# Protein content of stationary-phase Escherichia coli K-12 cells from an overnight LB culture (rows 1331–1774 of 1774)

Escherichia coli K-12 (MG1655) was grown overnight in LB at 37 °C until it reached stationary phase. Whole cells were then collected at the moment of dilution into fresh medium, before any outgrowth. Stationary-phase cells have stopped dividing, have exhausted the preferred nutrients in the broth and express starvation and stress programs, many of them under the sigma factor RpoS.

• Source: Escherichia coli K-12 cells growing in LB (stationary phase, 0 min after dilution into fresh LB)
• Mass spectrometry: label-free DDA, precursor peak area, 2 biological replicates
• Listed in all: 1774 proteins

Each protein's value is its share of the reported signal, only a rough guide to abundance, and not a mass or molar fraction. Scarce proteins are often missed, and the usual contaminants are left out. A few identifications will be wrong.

Symbol	Protein	Amount (ppm)	Seen in
idi	Isopentenyl-diphosphate Delta-isomerase	14	2/2
pitA	Low-affinity inorganic phosphate transporter PitA	14	2/2
menC	o-succinylbenzoate synthase	14	2/2
ycjF	UPF0283 membrane protein YcjF	14	2/2
fadJ	Fatty acid oxidation complex subunit alpha	14	2/2
yafC	Uncharacterized HTH-type transcriptional regulator YafC	14	2/2
sspB	Stringent starvation protein B	14	2/2
fnr	Fumarate and nitrate reduction regulatory protein	14	2/2
purH	Bifunctional purine biosynthesis protein PurH	14	2/2
yfeD	Uncharacterized protein YfeD	14	2/2
cohE	Prophage repressor CohE	14	2/2
pcnB	Poly(A) polymerase I	14	2/2
yejM	Inner membrane protein YejM	14	2/2
ycaO	Ribosomal protein S12 methylthiotransferase accessory factor YcaO	14	2/2
uxaB	Altronate oxidoreductase	14	2/2
yhhM	Uncharacterized protein YhhM	13	2/2
thiB	Thiamine-binding periplasmic protein	13	2/2
dtpA	Dipeptide and tripeptide permease A	13	2/2
ycbZ	Putative Lon protease homolog	13	2/2
gnsA	Protein GnsA	13	2/2
eutB	Ethanolamine ammonia-lyase large subunit	13	2/2
speE	Polyamine aminopropyltransferase	13	2/2
thiI	tRNA sulfurtransferase	13	2/2
ydjY	Uncharacterized protein YdjY	13	2/2
nlpA	Lipoprotein 28	13	2/2
paaY	Phenylacetic acid degradation protein PaaY	13	2/2
yqgE	UPF0301 protein YqgE	13	2/2
ychN	Protein YchN	13	2/2
mqsA	Antitoxin MqsA	13	2/2
yfaY	NMN amidohydrolase-like protein YfaY	13	2/2
tdcG	L-serine dehydratase TdcG	13	2/2
flgG	Flagellar basal-body rod protein FlgG	12	2/2
narZ	Respiratory nitrate reductase 2 alpha chain	12	2/2
yaiI	UPF0178 protein YaiI	12	2/2
relA	GTP pyrophosphokinase	12	2/2
tusE	Sulfurtransferase TusE	12	2/2
ypfH	Esterase YpfH	12	2/2
btsT	Pyruvate/proton symporter BtsT	12	2/2
fruK	1-phosphofructokinase	12	2/2
cspG	Cold shock-like protein CspG	12	2/2
ylaC	Inner membrane protein YlaC	12	2/2
lptG	Lipopolysaccharide export system permease protein LptG	12	2/2
dkgB	Methylglyoxal reductase DkgB	12	2/2
ugpQ	Glycerophosphodiester phosphodiesterase, cytoplasmic	12	2/2
yejA	Uncharacterized protein YejA	12	2/2
spoT	Bifunctional (p)ppGpp synthase/hydrolase SpoT	12	2/2
surE	5'/3'-nucleotidase SurE	12	2/2
ybiV	Sugar phosphatase YbiV	12	2/2
yoaB	RutC family protein YoaB	12	2/2
cueO	Multicopper oxidase CueO	12	2/2
nanQ	N-acetylneuraminate anomerase NanQ	12	2/2
iscX	Protein IscX	12	2/2
nfi	Endonuclease V	11	2/2
rsmD	Ribosomal RNA small subunit methyltransferase D	11	2/2
sufS	Cysteine desulfurase	11	2/2
csqR	HTH-type transcriptional repressor CsqR	11	2/2
amiC	N-acetylmuramoyl-L-alanine amidase AmiC	11	2/2
gltL	Glutamate/aspartate import ATP-binding protein GltL	11	2/2
mscK	Mechanosensitive channel MscK	11	2/2
queC	7-cyano-7-deazaguanine synthase	11	2/2
gsk	Guanosine-inosine kinase	11	2/2
hisF	Imidazole glycerol phosphate synthase subunit HisF	11	2/2
gss	Bifunctional glutathionylspermidine synthetase/amidase	11	2/2
uup	ATP-binding protein Uup	11	2/2
galR	HTH-type transcriptional regulator GalR	11	2/2
yhdE	dTTP/UTP pyrophosphatase	11	2/2
oppC	Oligopeptide transport system permease protein OppC	11	2/2
cysM	Cysteine synthase B	11	2/2
entE	Enterobactin synthase component E	11	2/2
eutM	Bacterial microcompartment shell protein EutM	11	2/2
tsaB	tRNA threonylcarbamoyladenosine biosynthesis protein TsaB	11	2/2
yciA	Acyl-CoA thioester hydrolase YciA	11	2/2
ubiK	Ubiquinone biosynthesis accessory factor UbiK	11	2/2
entA	2,3-dihydro-2,3-dihydroxybenzoate dehydrogenase	11	2/2
pqiB	Intermembrane transport protein PqiB	11	2/2
tamA	Translocation and assembly module subunit TamA	10	2/2
mmuM	Homocysteine S-methyltransferase	10	2/2
ydiJ	D-2-hydroxyglutarate dehydrogenase	10	2/2
yhfG	Uncharacterized protein YhfG	10	2/2
yceB	Uncharacterized lipoprotein YceB	10	2/2
rluF	Dual-specificity RNA pseudouridine synthase RluF	10	2/2
rseA	Anti-sigma-E factor RseA	10	2/2
iaaA	Isoaspartyl peptidase	10	2/2
eutC	Ethanolamine ammonia-lyase small subunit	10	2/2
tatC	Sec-independent protein translocase protein TatC	10	2/2
mpaA	Murein peptide amidase A	10	2/2
lacI	Lactose operon repressor	10	2/2
speD	S-adenosylmethionine decarboxylase proenzyme	10	2/2
ybdR	Uncharacterized zinc-type alcohol dehydrogenase-like protein YbdR	10	2/2
cytR	HTH-type transcriptional repressor CytR	10	2/2
hisI	Histidine biosynthesis bifunctional protein HisIE	10	2/2
apaH	Bis(5'-nucleosyl)-tetraphosphatase [symmetrical]	10	2/2
ygfB	UPF0149 protein YgfB	9.9	2/2
plaP	Low-affinity putrescine importer PlaP	9.9	2/2
ypeA	Acetyltransferase YpeA	9.9	2/2
ykfB	Uncharacterized protein YkfB	9.9	2/2
tmk	Thymidylate kinase	9.8	2/2
mscM	Miniconductance mechanosensitive channel MscM	9.8	2/2
glcE	Glycolate oxidase subunit GlcE	9.8	2/2
pncC	Nicotinamide-nucleotide amidohydrolase PncC	9.7	2/2
nfrA	Bacteriophage adsorption protein A	9.7	2/2
bioH	Pimeloyl-[acyl-carrier protein] methyl ester esterase	9.6	2/2
trkA	Trk system potassium uptake protein TrkA	9.6	2/2
fucI	L-fucose isomerase	9.5	2/2
proP	Proline/betaine transporter	9.5	2/2
yoaC	Uncharacterized protein YoaC	9.5	2/2
yafJ	Putative glutamine amidotransferase YafJ	9.5	2/2
yniB	Uncharacterized protein YniB	9.5	2/2
dgt	Deoxyguanosinetriphosphate triphosphohydrolase	9.4	2/2
hisH	Imidazole glycerol phosphate synthase subunit HisH	9.4	2/2
rsmJ	Ribosomal RNA small subunit methyltransferase J	9.4	2/2
dacB	D-alanyl-D-alanine carboxypeptidase DacB	9.4	2/2
folK	2-amino-4-hydroxy-6-hydroxymethyldihydropteridine pyrophosphokinase	9.2	2/2
ybfF	Esterase YbfF	9.1	2/2
modC	Molybdenum import ATP-binding protein ModC	9.1	2/2
yjhU	Uncharacterized transcriptional regulator YjhU	9.1	2/2
ratA	Ribosome association toxin RatA	9.1	2/2
yecM	Protein YecM	9.1	2/2
kch	Voltage-gated potassium channel Kch	9.1	2/2
nfo	Endonuclease 4	9.1	2/2
yigL	Pyridoxal phosphate phosphatase YigL	9.1	2/2
nadR	Trifunctional NAD biosynthesis/regulator protein NadR	9	2/2
waaG	Lipopolysaccharide glucosyltransferase WaaG	9	2/2
xseA	Exodeoxyribonuclease 7 large subunit	8.9	2/2
macA	Macrolide export protein MacA	8.9	2/2
nanY	2,7-anhydro-N-acetylneuraminate hydratase	8.9	2/2
rlmF	Ribosomal RNA large subunit methyltransferase F	8.9	2/2
lplA	Lipoate-protein ligase A	8.8	2/2
murB	UDP-N-acetylenolpyruvoylglucosamine reductase	8.7	2/2
rlmE	Ribosomal RNA large subunit methyltransferase E	8.7	2/2
speG	Spermidine N(1)-acetyltransferase	8.6	2/2
murI	Glutamate racemase	8.6	2/2
flgC	Flagellar basal-body rod protein FlgC	8.6	2/2
ygjR	Uncharacterized oxidoreductase YgjR	8.5	2/2
fre	NAD(P)H-flavin reductase	8.4	2/2
purM	Phosphoribosylformylglycinamidine cyclo-ligase	8.3	2/2
baeR	Transcriptional regulatory protein BaeR	8.3	2/2
nudE	ADP compounds hydrolase NudE	8.3	2/2
wbbJ	Putative lipopolysaccharide biosynthesis O-acetyl transferase WbbJ	8.2	2/2
lpxC	UDP-3-O-acyl-N-acetylglucosamine deacetylase	8.2	2/2
cca	Multifunctional CCA protein	8.2	2/2
sppA	Protease 4	8.1	2/2
allE	(S)-ureidoglycine aminohydrolase	8.1	2/2
rlmA	23S rRNA (guanine(745)-N(1))-methyltransferase	8.1	2/2
yhaJ	Probable HTH-type transcriptional regulator YhaJ	8	2/2
fic	Probable protein adenylyltransferase Fic	8	2/2
wbbI	Beta-1,6-galactofuranosyltransferase WbbI	8	2/2
codA	Cytosine deaminase	7.9	2/2
era	GTPase Era	7.9	2/2
uhpA	Transcriptional regulatory protein UhpA	7.9	2/2
pdxA	4-hydroxythreonine-4-phosphate dehydrogenase	7.9	2/2
rng	Ribonuclease G	7.9	2/2
cdh	CDP-diacylglycerol pyrophosphatase	7.8	2/2
trmL	tRNA (cytidine(34)-2'-O)-methyltransferase	7.8	2/2
yhjD	Inner membrane protein YhjD	7.8	2/2
aas	Bifunctional protein Aas	7.7	2/2
mscS	Small-conductance mechanosensitive channel	7.7	2/2
amyA	Cytoplasmic alpha-amylase	7.7	2/2
mntR	Transcriptional regulator MntR	7.7	2/2
deoR	Deoxyribose operon repressor	7.7	2/2
ibpA	Small heat shock protein IbpA	7.5	2/2
malY	Protein MalY	7.5	2/2
leuB	3-isopropylmalate dehydrogenase	7.5	2/2
pstB	Phosphate import ATP-binding protein PstB	7.4	2/2
anmK	Anhydro-N-acetylmuramic acid kinase	7.4	2/2
proX	Glycine betaine/proline betaine-binding periplasmic protein	7.4	2/2
ybjS	Uncharacterized protein YbjS	7.4	2/2
ybhK	Putative gluconeogenesis factor	7.3	2/2
yfaZ	Outer membrane protein YfaZ	7.3	2/2
glgX	Glycogen debranching enzyme	7.3	2/2
waaQ	Lipopolysaccharide heptosyltransferase 3	7.2	2/2
nsrR	HTH-type transcriptional repressor NsrR	7.2	2/2
kdsC	3-deoxy-D-manno-octulosonate 8-phosphate phosphatase KdsC	7.2	2/2
ybcJ	Putative RNA-binding protein YbcJ	7.2	2/2
malK	Maltose/maltodextrin import ATP-binding protein MalK	7.2	2/2
ttcA	tRNA-cytidine(32) 2-sulfurtransferase	7.1	2/2
rspR	HTH-type transcriptional repressor RspR	7.1	2/2
rsmI	Ribosomal RNA small subunit methyltransferase I	7.1	2/2
gmhB	D-glycero-beta-D-manno-heptose-1,7-bisphosphate 7-phosphatase	7	2/2
bsmA	Lipoprotein BsmA	7	2/2
rlmN	Dual-specificity RNA methyltransferase RlmN	6.8	2/2
nanR	HTH-type transcriptional repressor NanR	6.7	2/2
sad	Succinate semialdehyde dehydrogenase [NAD(P)+] Sad	6.6	2/2
narY	Respiratory nitrate reductase 2 beta chain	6.6	2/2
hypE	Carbamoyl dehydratase HypE	6.5	2/2
uidA	Beta-glucuronidase	6.5	2/2
ftsI	Peptidoglycan D,D-transpeptidase FtsI	6.5	1/2
lacZ	Beta-galactosidase	6.4	2/2
yfdC	Inner membrane protein YfdC	6.4	2/2
ycjG	L-Ala-D/L-Glu epimerase	6.4	2/2
exbD	Biopolymer transport protein ExbD	6.4	1/2
rfbC	dTDP-4-dehydrorhamnose 3,5-epimerase	6.3	2/2
ygfK	Putative oxidoreductase YgfK	6.3	2/2
mlrA	HTH-type transcriptional regulator MlrA	6.3	2/2
yqgF	Putative pre-16S rRNA nuclease	6.3	2/2
ygeW	Putative carbamoyltransferase YgeW	6.3	2/2
gloB	Hydroxyacylglutathione hydrolase GloB	6.2	2/2
waaJ	Lipopolysaccharide 1,2-glucosyltransferase	6.2	2/2
nanM	N-acetylneuraminate epimerase	6.2	2/2
barA	Signal transduction histidine-protein kinase BarA	6.2	2/2
avtA	Valine--pyruvate aminotransferase	6.2	2/2
wecE	dTDP-4-amino-4,6-dideoxygalactose transaminase	6.1	2/2
tatB	Sec-independent protein translocase protein TatB	6.1	2/2
wbbK	Putative glycosyltransferase WbbK	6.1	2/2
ygeA	Broad specificity amino-acid racemase YgeA	6	2/2
prmA	Ribosomal protein L11 methyltransferase	6	2/2
yeiR	Zinc chaperone YeiR	6	2/2
zapE	Cell division protein ZapE	5.9	2/2
sufE	Cysteine desulfuration protein SufE	5.9	2/2
yaiW	Uncharacterized protein YaiW	5.9	2/2
rlmG	Ribosomal RNA large subunit methyltransferase G	5.9	2/2
coaA	Pantothenate kinase	5.8	1/2
uvrY	Response regulator UvrY	5.8	2/2
btuR	Corrinoid adenosyltransferase	5.8	2/2
ldcC	Constitutive lysine decarboxylase	5.8	2/2
ygeR	Uncharacterized lipoprotein YgeR	5.8	2/2
cusR	Transcriptional regulatory protein CusR	5.8	2/2
lasT	Uncharacterized tRNA/rRNA methyltransferase LasT	5.7	2/2
yqjK	Uncharacterized protein YqjK	5.7	2/2
hslJ	Heat shock protein HslJ	5.6	2/2
waaP	Lipopolysaccharide core heptose(I) kinase WaaP	5.6	2/2
flgK	Flagellar hook-associated protein 1	5.6	2/2
phoA	Alkaline phosphatase	5.4	2/2
ybbJ	Inner membrane protein YbbJ	5.4	2/2
rclA	Probable pyridine nucleotide-disulfide oxidoreductase RclA	5.4	2/2
trmH	tRNA (guanosine(18)-2'-O)-methyltransferase	5.3	2/2
rnhA	Ribonuclease HI	5.3	2/2
ispD	2-C-methyl-D-erythritol 4-phosphate cytidylyltransferase	5.3	2/2
ydeJ	Protein YdeJ	5.3	2/2
sapF	Putrescine export system ATP-binding protein SapF	5.2	2/2
serB	Phosphoserine phosphatase	5.2	2/2
pdhR	Pyruvate dehydrogenase complex repressor	5.2	2/2
cpxA	Sensor histidine kinase CpxA	5.2	2/2
cysG	Siroheme synthase	5.1	1/2
cutC	PF03932 family protein CutC	5.1	2/2
gcvA	Glycine cleavage system transcriptional activator	5.1	2/2
menD	2-succinyl-5-enolpyruvyl-6-hydroxy-3-cyclohexene-1-carboxylate synthase	5	2/2
ybbA	Uncharacterized ABC transporter ATP-binding protein YbbA	5	2/2
fecE	Fe(3+) dicitrate transport ATP-binding protein FecE	5	2/2
yafN	Antitoxin YafN	4.9	2/2
dnaC	Replicative helicase loader DnaC	4.9	2/2
lysA	Diaminopimelate decarboxylase	4.9	2/2
uvrC	UvrABC system protein C	4.8	2/2
rarA	Replication-associated recombination protein A	4.8	2/2
yigI	Medium/long-chain acyl-CoA thioesterase YigI	4.8	2/2
purF	Amidophosphoribosyltransferase	4.7	2/2
evgA	DNA-binding transcriptional activator EvgA	4.7	2/2
fiu	Catecholate siderophore receptor Fiu	4.7	2/2
yccF	Inner membrane protein YccF	4.7	2/2
rluE	Ribosomal large subunit pseudouridine synthase E	4.7	2/2
ycfH	Uncharacterized metal-dependent hydrolase YcfH	4.7	2/2
patA	Putrescine aminotransferase	4.7	2/2
puuC	NADP/NAD-dependent aldehyde dehydrogenase PuuC	4.7	2/2
yjbD	Uncharacterized protein YjbD	4.6	2/2
dnaE	DNA polymerase III subunit alpha	4.6	2/2
ampD	1,6-anhydro-N-acetylmuramyl-L-alanine amidase AmpD	4.6	2/2
ldcA	Murein tetrapeptide carboxypeptidase	4.6	2/2
pmrD	Signal transduction protein PmrD	4.6	2/2
tap	Methyl-accepting chemotaxis protein IV	4.6	2/2
msrP	Protein-methionine-sulfoxide reductase catalytic subunit MsrP	4.6	2/2
tyrA	T-protein	4.5	2/2
yrbL	Uncharacterized protein YrbL	4.5	2/2
ampC	Beta-lactamase	4.5	2/2
eutL	Bacterial microcompartment shell protein EutL	4.5	2/2
ybjX	Uncharacterized protein YbjX	4.5	2/2
lnt	Apolipoprotein N-acyltransferase	4.4	2/2
yggU	UPF0235 protein YggU	4.4	2/2
folM	Dihydromonapterin reductase	4.4	2/2
ttdT	L-tartrate/succinate antiporter	4.4	2/2
rpoE	ECF RNA polymerase sigma-E factor	4.4	2/2
srlE	PTS system glucitol/sorbitol-specific EIIB component	4.3	2/2
mnmC	tRNA 5-methylaminomethyl-2-thiouridine biosynthesis bifunctional protein MnmC	4.3	2/2
birA	Bifunctional ligase/repressor BirA	4.3	2/2
hemD	Uroporphyrinogen-III synthase	4.2	2/2
alr	Alanine racemase, biosynthetic	4.2	2/2
hybD	Hydrogenase 2 maturation protease	4.1	2/2
yacL	UPF0231 protein YacL	4.1	2/2
insH6	Transposase InsH for insertion sequence element IS5H	4.1	2/2
ybjD	Uncharacterized protein YbjD	4.1	2/2
yigB	5-amino-6-(5-phospho-D-ribitylamino)uracil phosphatase YigB	4.1	2/2
dxr	1-deoxy-D-xylulose 5-phosphate reductoisomerase	4.1	2/2
yjjI	Uncharacterized protein YjjI	4	2/2
tolR	Tol-Pal system protein TolR	4	2/2
rep	ATP-dependent DNA helicase Rep	4	2/2
entF	Enterobactin synthase component F	4	2/2
wecG	UDP-N-acetyl-D-mannosaminuronic acid transferase	3.9	2/2
iraP	Anti-adapter protein IraP	3.9	2/2
cedA	Cell division activator CedA	3.9	2/2
fliG	Flagellar motor switch protein FliG	3.8	2/2
selO	Protein nucleotidyltransferase SelO	3.8	2/2
cyaA	Adenylate cyclase	3.8	2/2
leuD	3-isopropylmalate dehydratase small subunit	3.7	2/2
ydcI	Uncharacterized HTH-type transcriptional regulator YdcI	3.7	2/2
yqhC	HTH-type transcriptional regulator YqhC	3.7	2/2
dedA	Protein DedA	3.7	2/2
nrdG	Anaerobic ribonucleoside-triphosphate reductase-activating protein	3.7	2/2
cobT	Nicotinate-nucleotide--dimethylbenzimidazole phosphoribosyltransferase	3.7	2/2
aes	Acetyl esterase	3.6	1/2
yajL	Protein/nucleic acid deglycase 3	3.6	2/2
atoC	Regulatory protein AtoC	3.6	2/2
yghJ	Putative lipoprotein AcfD homolog	3.6	2/2
recR	Recombination protein RecR	3.5	2/2
hslR	Heat shock protein 15	3.5	2/2
epmC	Elongation factor P lysine hydroxylase	3.5	2/2
yedI	Inner membrane protein YedI	3.5	2/2
hsdS	Type I restriction enzyme EcoKI specificity subunit	3.5	2/2
fliI	Flagellum-specific ATP synthase	3.4	2/2
lpxT	Lipid A 1-diphosphate synthase	3.4	2/2
rsxG	Ion-translocating oxidoreductase complex subunit G	3.4	2/2
recC	RecBCD enzyme subunit RecC	3.4	2/2
purE	N5-carboxyaminoimidazole ribonucleotide mutase	3.3	2/2
yajI	Uncharacterized lipoprotein YajI	3.3	2/2
yeiE	Uncharacterized HTH-type transcriptional regulator YeiE	3.3	2/2
mhpR	DNA-binding transcriptional activator MhpR	3.3	2/2
frmR	Transcriptional repressor FrmR	3.3	2/2
cysN	Sulfate adenylyltransferase subunit 1	3.2	2/2
ubiI	2-octaprenylphenol hydroxylase	3.2	2/2
xylA	Xylose isomerase	3.2	2/2
yahJ	Uncharacterized protein YahJ	3.2	2/2
rlmM	Ribosomal RNA large subunit methyltransferase M	3.2	2/2
ypdB	Transcriptional regulatory protein YpdB	3	2/2
coaE	Dephospho-CoA kinase	3	2/2
ravA	Regulatory ATPase RavA	2.9	2/2
yegS	Lipid kinase YegS	2.9	2/2
cmoM	tRNA 5-carboxymethoxyuridine methyltransferase	2.9	1/2
waaC	Lipopolysaccharide heptosyltransferase 1	2.9	1/2
lapB	Lipopolysaccharide assembly protein B	2.9	2/2
queD	6-carboxy-5,6,7,8-tetrahydropterin synthase	2.9	2/2
aroF	Phospho-2-dehydro-3-deoxyheptonate aldolase, Tyr-sensitive	2.9	2/2
tufB	Elongation factor Tu 2	2.7	2/2
yddH	Uncharacterized protein YddH	2.7	2/2
metC	Cystathionine beta-lyase MetC	2.7	2/2
sapA	Probable ABC transporter periplasmic-binding protein SapA	2.7	2/2
lsrG	(4S)-4-hydroxy-5-phosphonooxypentane-2,3-dione isomerase	2.7	1/2
yeaE	Methylglyoxal reductase YeaE	2.7	2/2
nudC	NAD-capped RNA hydrolase NudC	2.7	2/2
aceK	Isocitrate dehydrogenase kinase/phosphatase	2.7	2/2
rffG	dTDP-glucose 4,6-dehydratase 2	2.6	2/2
yaeR	Uncharacterized protein YaeR	2.6	2/2
hemN	Oxygen-independent coproporphyrinogen III oxidase	2.6	2/2
fliD	Flagellar hook-associated protein 2	2.5	2/2
queA	S-adenosylmethionine:tRNA ribosyltransferase-isomerase	2.5	2/2
phoB	Phosphate regulon transcriptional regulatory protein PhoB	2.5	2/2
envZ	Sensor histidine kinase EnvZ	2.5	2/2
flgF	Flagellar basal-body rod protein FlgF	2.4	2/2
yceM	Putative oxidoreductase YceM	2.4	2/2
ade	Adenine deaminase	2.4	2/2
nuoH	NADH-quinone oxidoreductase subunit H	2.4	2/2
yjhG	D-xylonate dehydratase YjhG	2.4	2/2
mltA	Membrane-bound lytic murein transglycosylase A	2.3	2/2
rhlE	ATP-dependent RNA helicase RhlE	2.3	2/2
malT	HTH-type transcriptional regulator MalT	2.3	2/2
mltG	Endolytic murein transglycosylase	2.3	2/2
rpoH	RNA polymerase sigma factor RpoH	2.2	2/2
bhsA	Multiple stress resistance protein BhsA	2.2	2/2
yjfP	Esterase YjfP	2.2	2/2
rtcB	RNA-splicing ligase RtcB	2.2	1/2
ybhA	Pyridoxal phosphate phosphatase YbhA	2.2	1/2
waaU	Putative lipopolysaccharide heptosyltransferase 4	2.2	2/2
fsaA	Fructose-6-phosphate aldolase 1	2.2	2/2
mraZ	Transcriptional regulator MraZ	2.2	2/2
ybaL	Putative cation/proton antiporter YbaL	2.1	1/2
fdhD	Sulfur carrier protein FdhD	2.1	2/2
thiD	Hydroxymethylpyrimidine/phosphomethylpyrimidine kinase	2.1	2/2
tesB	Acyl-CoA thioesterase 2	2.1	2/2
menF	Isochorismate synthase MenF	2	2/2
yqeF	Probable acetyl-CoA acetyltransferase	2	2/2
ubiC	Chorismate pyruvate-lyase	2	2/2
yjjU	Uncharacterized protein YjjU	2	2/2
ratB	UPF0125 protein RatB	2	2/2
metN	Methionine import ATP-binding protein MetN	1.9	2/2
ubiJ	Ubiquinone biosynthesis accessory factor UbiJ	1.9	2/2
agaV	N-acetylgalactosamine-specific phosphotransferase enzyme IIB component 2	1.9	2/2
yfcL	Uncharacterized protein YfcL	1.9	1/2
ycfS	Probable L,D-transpeptidase YcfS	1.9	2/2
cobB	NAD-dependent protein deacylase	1.8	2/2
pdeK	Probable cyclic di-GMP phosphodiesterase PdeK	1.8	2/2
recN	DNA repair protein RecN	1.7	1/2
feaB	Phenylacetaldehyde dehydrogenase	1.7	1/2
gsiA	Glutathione import ATP-binding protein GsiA	1.7	2/2
dbpA	ATP-dependent RNA helicase DbpA	1.7	2/2
cirA	Colicin I receptor	1.7	2/2
rdsA	Ribosomal RNA dihydrouridine synthase	1.6	2/2
rlmD	23S rRNA (uracil(1939)-C(5))-methyltransferase RlmD	1.6	1/2
diaA	DnaA initiator-associating protein DiaA	1.5	1/2
mreC	Cell shape-determining protein MreC	1.5	2/2
lsrA	Autoinducer 2 import ATP-binding protein LsrA	1.5	1/2
letB	Lipophilic envelope-spanning tunnel protein B	1.5	2/2
truC	tRNA pseudouridine synthase C	1.5	1/2
modE	DNA-binding transcriptional dual regulator ModE	1.5	1/2
ampH	D-alanyl-D-alanine-carboxypeptidase/endopeptidase AmpH	1.4	2/2
yafV	Omega-amidase YafV	1.4	1/2
csdA	Cysteine desulfurase CsdA	1.3	2/2
nhaB	Na(+)/H(+) antiporter NhaB	1.3	2/2
yiaO	2,3-diketo-L-gulonate-binding periplasmic protein YiaO	1.3	1/2
dcm	DNA-cytosine methyltransferase	1.3	2/2
xdhB	Putative xanthine dehydrogenase FAD-binding subunit XdhB	1.2	2/2
hscB	Co-chaperone protein HscB	1.2	1/2
csdE	Sulfur acceptor protein CsdE	1.2	1/2
moeB	Molybdopterin-synthase adenylyltransferase	1.2	2/2
mdoB	Phosphoglycerol transferase I	1.2	1/2
dsbD	Thiol:disulfide interchange protein DsbD	1.2	1/2
yddE	Uncharacterized isomerase YddE	1.2	1/2
bisC	Biotin sulfoxide reductase	1.1	1/2
btuF	Vitamin B12-binding protein	1.1	2/2
epmA	Elongation factor P--(R)-beta-lysine ligase	1.1	2/2
tolQ	Tol-Pal system protein TolQ	1.1	1/2
recJ	Single-stranded-DNA-specific exonuclease RecJ	1.1	2/2
ycbB	Probable L,D-transpeptidase YcbB	1	2/2
rmuC	DNA recombination protein RmuC	1	2/2
truA	tRNA pseudouridine synthase A	1	1/2
argD	Acetylornithine/succinyldiaminopimelate aminotransferase	1	1/2
rssA	NTE family protein RssA	0.97	2/2
epd	D-erythrose-4-phosphate dehydrogenase	0.93	2/2
amiD	N-acetylmuramoyl-L-alanine amidase AmiD	0.91	2/2
rlhA	23S rRNA 5-hydroxycytidine C2501 synthase	0.89	2/2
yfjD	UPF0053 inner membrane protein YfjD	0.87	2/2
selU	tRNA 2-selenouridine synthase	0.86	2/2
xdhD	Probable hypoxanthine oxidase XdhD	0.82	2/2
betA	Oxygen-dependent choline dehydrogenase	0.79	1/2
waaO	Lipopolysaccharide glucosyltransferase WaaO	0.76	1/2
hrpB	ATP-dependent RNA helicase HrpB	0.71	1/2
ydiY	Uncharacterized protein YdiY	0.7	1/2
mdtA	Multidrug resistance protein MdtA	0.7	1/2
ybdG	Mechanosensing system component YbdG	0.68	1/2
trmO	tRNA (adenine(37)-N6)-methyltransferase	0.64	1/2
recB	RecBCD enzyme subunit RecB	0.61	1/2
rbn	Ribonuclease BN	0.61	1/2
dusC	tRNA-dihydrouridine(16) synthase	0.6	1/2
mepA	Penicillin-insensitive murein endopeptidase	0.57	1/2
apbE	FAD:protein FMN transferase	0.56	1/2
metI	D-methionine transport system permease protein MetI	0.55	1/2
lpxK	Tetraacyldisaccharide 4'-kinase	0.54	1/2
sapD	Putrescine export system ATP-binding protein SapD	0.5	1/2
topB	DNA topoisomerase 3	0.43	1/2
ytjB	Probable inner membrane protein Smp	0.43	1/2
ftsK	DNA translocase FtsK	0.35	1/2
dam	DNA adenine methylase	0.33	1/2
rph	Truncated inactive ribonuclease PH	0.28	1/2
wecD	dTDP-fucosamine acetyltransferase	0.25	1/2
recG	ATP-dependent DNA helicase RecG	0.25	1/2
hemF	Oxygen-dependent coproporphyrinogen-III oxidase	0.22	1/2
bioD1	ATP-dependent dethiobiotin synthetase BioD 1	0.19	1/2
folB	Dihydroneopterin aldolase	0.1	1/2